# Aedes aegypti 5573473 (Uncharacterized protein) [Q17AI3]

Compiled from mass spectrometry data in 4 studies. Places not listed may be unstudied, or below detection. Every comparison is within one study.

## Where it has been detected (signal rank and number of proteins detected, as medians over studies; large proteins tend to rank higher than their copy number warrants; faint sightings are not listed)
- Aag-2 cells — rank 270 of 1400 (1 study)
- Aag-2 cells (Aedes aegypti with Chikungunya virus) — rank 320 of 1300 (1 study)
- midgut — rank 620 of 2900 (1 study)
- larva — rank 500 of 860 (1 study)
- testis (Aedes aegypti with Wolbachia pipientis) — rank 1000 of 2400 (1 study)